# pyrH (Uridylate kinase), Escherichia coli [P0A7E9]

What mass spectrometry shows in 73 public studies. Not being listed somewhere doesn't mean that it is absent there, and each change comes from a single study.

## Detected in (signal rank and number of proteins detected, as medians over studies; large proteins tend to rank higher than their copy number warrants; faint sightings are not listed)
- cultured cells (Escherichia coli with Escherichia phage hildybeyeler) [#410 of 2400 (1 study)]
- cultured cells (Escherichia coli with Escherichia virus T7) [#450 of 2700 (1 study)]
- cultured cells [#490 of 1700 (64 studies, middle half 340 to 670)]
- adhered cells [#530 of 1000 (1 study)]
- biofilm [#770 of 2100 (2 studies, 760 to 780)]
- cultured cells (Escherichia coli with Eggerthella lenta) [#730 of 1300 (1 study)]
- cultured cells (Escherichia coli with Piromyces finnis) [#880 of 1600 (1 study)]
- SNU-C5 cells (Homo sapiens with Escherichia coli) [#6300 of 9100 (1 study)]

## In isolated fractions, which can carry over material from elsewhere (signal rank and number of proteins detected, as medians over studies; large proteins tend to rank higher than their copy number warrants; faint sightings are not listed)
- cultured cells, soluble fraction [#280 of 2100 (1 study)]
- cultured cells, soluble high molecular weight fraction [#290 of 1800 (1 study)]

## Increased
- Escherichia coli K-12 cells growing in LB; 90 min outgrowth vs stationary phase (0 min): 5.1-fold (n=2)
- Escherichia coli K-12 DH5α cells grown in M9LB medium; exponential phase vs lag phase: 1.4-fold (n=3)
- engineered formatotrophic Escherichia coli K4 strains carrying the mevalonate pathway plasmid; evolved K4Me1 vs K4e parental strain, during mevalonate production: 2.1-fold (n=4)
- engineered formatotrophic Escherichia coli K4 strains carrying the mevalonate pathway plasmid; evolved K4Me2 vs K4e parental strain, during mevalonate production: 1.7-fold (n=4)
- engineered formatotrophic Escherichia coli K4 strains; evolved K4Me1 vs K4e parental strain: 2.7-fold (n=3)
- engineered formatotrophic Escherichia coli K4 strains; evolved K4Me2 vs K4e parental strain: 1.9-fold (n=3)
- Escherichia coli BW25113 cells grown in M9 minimal medium; glucose plus casamino acids vs glucose only, wild type: 1.7-fold (n=3)
- Escherichia coli cells grown in M9 minimal medium; glucose plus casamino acids vs glucose only, strain LY177: 2.3-fold (n=3)
- human SNU-C5 colorectal cancer cells; EPEC-0 infection (2 h) vs uninfected: 17-fold (n=2)
- human SNU-C5 colorectal cancer cells; EPEC-1 infection (2 h) vs uninfected: 73-fold (n=2)
- human SNU-C5 colorectal cancer cells; EPEC-2 infection (2 h) vs uninfected: 63-fold (n=2)
- human SNU-C5 colorectal cancer cells; EPEC-1 TirAA infection (2 h) vs uninfected: 99-fold (n=2)

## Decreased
- Escherichia coli K-12 DH5α cells grown in M9LB medium; early stationary phase vs exponential phase: 1.3-fold (n=3)
- Escherichia coli K-12 MG1655 cells grown in Gutnick minimal medium and nitrogen-starved for 24 h; sdsR deletion vs wild type: 1.4-fold (n=3)
- Escherichia coli BW25113 cells grown anaerobically in LB with nitrate; mnmA deletion vs wild type: 1.6-fold (n=3)
- Escherichia coli cells grown in M9 minimal medium; strain LY177 vs strain BW25113, both in glucose: 1.8-fold (n=3)
- soluble fraction of E. coli delta metC cells grown in minimal medium to stationary phase; Resc4 expression vs natural metC expression: 2.1-fold (n=3)

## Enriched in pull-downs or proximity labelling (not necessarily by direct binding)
- photoaffinity probe streptavidin pull-downs from Escherichia coli K-12 lysate; phosphohistidine analog probe pull-down vs methyl control probe pull-down: 4.6-fold (n=3)